Title: Glycine max LOC100779259, Vesicle-fusing ATPase

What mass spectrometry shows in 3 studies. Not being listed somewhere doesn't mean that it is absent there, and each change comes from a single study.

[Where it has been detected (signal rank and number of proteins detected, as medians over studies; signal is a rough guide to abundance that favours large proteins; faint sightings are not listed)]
root [rank 590 of 5500 (1 study)]
radicle [rank 780 of 3100 (1 study)]
leaf [rank 1700 of 7200 (1 study)]